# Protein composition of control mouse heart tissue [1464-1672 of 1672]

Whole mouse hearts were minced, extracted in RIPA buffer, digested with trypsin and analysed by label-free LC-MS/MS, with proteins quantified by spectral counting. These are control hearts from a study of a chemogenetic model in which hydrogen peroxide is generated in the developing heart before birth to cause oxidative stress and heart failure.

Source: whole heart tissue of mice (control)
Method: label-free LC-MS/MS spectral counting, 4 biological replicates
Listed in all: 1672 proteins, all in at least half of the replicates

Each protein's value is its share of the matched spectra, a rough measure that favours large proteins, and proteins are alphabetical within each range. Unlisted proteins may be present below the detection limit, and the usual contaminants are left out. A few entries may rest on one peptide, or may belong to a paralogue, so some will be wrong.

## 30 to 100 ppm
Acot9, Acyl-coenzyme A thioesterase 9, mitochondrial
Acsl3, Fatty acid CoA ligase Acsl3
Actr10, Actin-related protein 10
Acyp1, Acylphosphatase-1
Ago2, Protein argonaute-2
Agrn, Agrin
Aldh7a1, Alpha-aminoadipic semialdehyde dehydrogenase
Aldoc, Fructose-bisphosphate aldolase C
Apip, Methylthioribulose-1-phosphate dehydratase
Arhgef1, Rho guanine nucleotide exchange factor 1
Arhgef2, Rho guanine nucleotide exchange factor 2
Arvcf, Splicing regulator ARVCF
Atl3, Atlastin-3
Atp1a2, Sodium/potassium-transporting ATPase subunit alpha-2
Atp6v0d1, V-type proton ATPase subunit d 1
Atxn2, Ataxin-2
Atxn2l, Ataxin-2-like protein
Babam1, BRISC and BRCA1-A complex member 1
Bag3, BAG family molecular chaperone regulator 3
Bcap31, B-cell receptor-associated protein 31
Bckdha, 2-oxoisovalerate dehydrogenase subunit alpha, mitochondrial
Bclaf1, Bcl-2-associated transcription factor 1
Bpgm, Bisphosphoglycerate mutase
Camk1, Calcium/calmodulin-dependent protein kinase type 1
Capg, Macrophage-capping protein
Casp3, Caspase-3
Cavin4, Caveolae-associated protein 4
Chchd1, Small ribosomal subunit protein mS37
Chmp5, Charged multivesicular body protein 5
Colgalt1, Procollagen galactosyltransferase 1
Cops7a, COP9 signalosome complex subunit 7a
Cops7b, COP9 signalosome complex subunit 7b
Coq7, NADPH-dependent 3-demethoxyubiquinone 3-hydroxylase, mitochondrial
Coro1c, Coronin-1C
Cp, Ceruloplasmin
Cpsf6, Cleavage and polyadenylation specificity factor subunit 6
Cr1l, Complement component receptor 1-like protein
Csrp2, Cysteine and glycine-rich protein 2
Cxadr, Coxsackievirus and adenovirus receptor homolog
Dbt, Lipoamide acyltransferase component of branched-chain alpha-keto acid dehydrogenase complex, mitochondrial
Ddx47, Probable ATP-dependent RNA helicase DDX47
Dek, Protein DEK
Dhdh, Trans-1,2-dihydrobenzene-1,2-diol dehydrogenase
Dkc1, H/ACA ribonucleoprotein complex subunit DKC1
Dnajb4, DnaJ homolog subfamily B member 4
Dnajc13, DnaJ heat shock protein family (Hsp40) member C13
Dnpep, Aspartyl aminopeptidase
Dynlrb1, Dynein light chain roadblock-type 1
Edf1, Endothelial differentiation-related factor 1
Eif2b2, Translation initiation factor eIF2B subunit beta
Eif3f, Eukaryotic translation initiation factor 3 subunit F
Eif3h, Eukaryotic translation initiation factor 3 subunit H
Eif3i, Eukaryotic translation initiation factor 3 subunit I
Eif3j1, Eukaryotic translation initiation factor 3 subunit J-A
Eif3l, Eukaryotic translation initiation factor 3 subunit L
Eloc, Elongin-C
Esyt2, Extended synaptotagmin-2
Faf1, FAS-associated factor 1
Fam114a1, Protein Noxp20
Farsb, Phenylalanine--tRNA ligase beta subunit
Fhod3, FH1/FH2 domain-containing protein 3
Fkbp10, Peptidyl-prolyl cis-trans isomerase FKBP10
Ftl1, Ferritin light chain 1
Fyco1, FYVE and coiled-coil domain-containing protein 1
Gamt, Guanidinoacetate N-methyltransferase
Gatad2b, Transcriptional repressor p66-beta
Glo1, Lactoylglutathione lyase
Gnai3, Guanine nucleotide-binding protein G(i) subunit alpha-3
Gsk3b, Glycogen synthase kinase-3 beta
Hbz, Hemoglobin subunit zeta
Hp, Haptoglobin
Htatsf1, 17S U2 SnRNP complex component HTATSF1
Ide, Insulin-degrading enzyme
Igf2bp1, Insulin-like growth factor 2 mRNA-binding protein 1
Impa1, Inositol monophosphatase 1
Impdh2, Inosine-5'-monophosphate dehydrogenase 2
Ipo4, Importin-4
Itga6, Integrin alpha-6
Itih1, Inter-alpha-trypsin inhibitor heavy chain H1
Ivd, Isovaleryl-CoA dehydrogenase, mitochondrial
Kat7, Histone acetyltransferase KAT7
Kif5c, Kinesin heavy chain isoform 5C
Klhl22, Kelch-like protein 22
L3hypdh, Trans-L-3-hydroxyproline dehydratase
Lamtor1, Ragulator complex protein LAMTOR1
Larp4b, La-related protein 4B
Lbr, Delta(14)-sterol reductase LBR
Lclat1, Lysocardiolipin acyltransferase 1
Lman2, Vesicular integral-membrane protein VIP36
Lrrfip1, Leucine-rich repeat flightless-interacting protein 1
Lrrfip2, Leucine-rich repeat flightless-interacting protein 2
Map2k2, Dual specificity mitogen-activated protein kinase kinase 2
Map4k5, Mitogen-activated protein kinase kinase kinase kinase 5
Map7d1, MAP7 domain-containing protein 1
Mat2a, S-adenosylmethionine synthase isoform type-2
Mat2b, Methionine adenosyltransferase 2 subunit beta
Mavs, Mitochondrial antiviral-signaling protein
Mcat, Malonyl-CoA-acyl carrier protein transacylase, mitochondrial
Mcl1, Induced myeloid leukemia cell differentiation protein Mcl-1 homolog
Mcm4, DNA replication licensing factor MCM4
Mecr, Enoyl-[acyl-carrier-protein] reductase, mitochondrial
Micu2, Calcium uptake protein 2, mitochondrial
Mix23, Protein MIX23
Mlip, Muscular LMNA-interacting protein
Mmrn2, Multimerin-2
Mrpl13, Large ribosomal subunit protein uL13m
Mrpl14, Large ribosomal subunit protein uL14m
Mrpl15, Large ribosomal subunit protein uL15m
Mrpl24, Large ribosomal subunit protein uL24m
Mrpl47, Large ribosomal subunit protein uL29m
Mrps22, Small ribosomal subunit protein mS22
Msantd2, Myb/SANT-like DNA-binding domain-containing protein 2
Msra, Mitochondrial peptide methionine sulfoxide reductase
mt-Co3, Cytochrome c oxidase subunit 3
Mtatp8, ATP synthase F(0) complex subunit 8
Nadk2, NAD kinase 2, mitochondrial
Nap1l1, Nucleosome assembly protein 1-like 1
Ncapd2, Condensin complex subunit 1
Ndufaf1, Complex I intermediate-associated protein 30, mitochondrial
Ndufs6, NADH dehydrogenase [ubiquinone] iron-sulfur protein 6, mitochondrial
Ndufs8, NADH dehydrogenase [ubiquinone] iron-sulfur protein 8, mitochondrial
Nenf, Neudesin
Nfya, Nuclear transcription factor Y subunit alpha
Nherf2, Na(+)/H(+) exchange regulatory cofactor NHE-RF2
Niban2, Protein Niban 2
Nid1, Nidogen-1
Nomo1, BOS complex subunit NOMO1
Nosip, Nitric oxide synthase-interacting protein
Nrdc, Nardilysin
Nt5c, 5'(3')-deoxyribonucleotidase, cytosolic type
Nub1, NEDD8 ultimate buster 1
Nup133, Nuclear pore complex protein Nup133
Nxf1, Nuclear RNA export factor 1
Oga, Protein O-GlcNAcase
Ogfr, Opioid growth factor receptor
Oxsr1, Serine/threonine-protein kinase OSR1
Pcmt1, Protein-L-isoaspartate(D-aspartate) O-methyltransferase
Pcyox1, Prenylcysteine oxidase 1
Pde4b, Phosphodiesterase
Pds5b, Sister chromatid cohesion protein PDS5 homolog B
Pfdn4, Prefoldin subunit 4
Phldb1, Pleckstrin homology-like domain family B member 1
Pin1, Peptidyl-prolyl cis-trans isomerase NIMA-interacting 1
Pitrm1, Presequence protease, mitochondrial
Plekha7, Pleckstrin homology domain-containing family A member 7
Plscr3, Phospholipid scramblase 3
Pold1, DNA polymerase delta catalytic subunit
Pon3, Serum paraoxonase/lactonase 3
Ppa2, Inorganic pyrophosphatase 2, mitochondrial
Ppm1g, Protein phosphatase 1G
Ppox, Protoporphyrinogen oxidase
Ppp2cb, Serine/threonine-protein phosphatase 2A catalytic subunit beta isoform
Prkg1, cGMP-dependent protein kinase 1
Prrc1, Protein PRRC1
Psip1, PC4 and SFRS1-interacting protein
Psmd6, 26S proteasome non-ATPase regulatory subunit 6
Ptpn11, Tyrosine-protein phosphatase non-receptor type 11
Pura, Transcriptional activator protein Pur-alpha
Qki, KH domain-containing RNA-binding protein QKI
Rab11fip5, Rab11 family-interacting protein 5
Rab33b, Ras-related protein Rab-33B
Ranbp2, E3 SUMO-protein ligase RanBP2
Rasa1, RAS p21 protein activator 1
Rbm3, RNA-binding protein 3
Rbp1, Retinol-binding protein 1
Rcor1, REST corepressor 1
Rhoc, Rho-related GTP-binding protein RhoC
Rhog, Rho-related GTP-binding protein RhoG
Rnpep, Aminopeptidase B
Rock2, Rho-associated protein kinase 2
Rprd1b, Regulation of nuclear pre-mRNA domain-containing protein 1B
Rps13, Small ribosomal subunit protein uS15
Rps27, Small ribosomal subunit protein eS27
Rps5, Small ribosomal subunit protein uS7
Sart3, Spliceosome associated factor 3, U4/U6 recycling protein
Scamp1, Secretory carrier-associated membrane protein 1
Selenot, Thioredoxin reductase-like selenoprotein T
Septin9, Septin-9
Serpinc1, Antithrombin-III
Sgca, Alpha-sarcoglycan
Sgcg, Gamma-sarcoglycan
Sh3bgrl3, SH3 domain-binding glutamic acid-rich-like protein 3
Slc16a2, Monocarboxylate transporter 8
Smc2, Structural maintenance of chromosomes protein 2
Snrpa, U1 small nuclear ribonucleoprotein A
Snrpd1, Small nuclear ribonucleoprotein Sm D1
Snta1, Alpha-1-syntrophin
Spart, Spartin
Strip2, Striatin-interacting proteins 2
Synpo2, Synaptopodin-2
Tmem43, Transmembrane protein 43
Tnpo1, Transportin-1
Tnpo2, Transportin-2
Tubal3, Tubulin alpha chain-like 3
Twf2, Twinfilin-2
Uba1y, Ubiquitin-like modifier-activating enzyme 1 Y
Uba5, Ubiquitin-like modifier-activating enzyme 5
Uba6, Ubiquitin-like modifier-activating enzyme 6
Ube3a, Ubiquitin-protein ligase E3A
Ubp1, Upstream-binding protein 1
Uchl5, Ubiquitin carboxyl-terminal hydrolase isozyme L5
Uso1, General vesicular transport factor p115
Usp19, Ubiquitin carboxyl-terminal hydrolase 19
Usp39, Ubiquitin carboxyl-terminal hydrolase 39
Vbp1, Prefoldin subunit 3
Vwa8, von Willebrand factor A domain-containing protein 8
Wfs1, Wolframin
Ykt6, Synaptobrevin homolog YKT6
Zpr1, Zinc finger protein ZPR1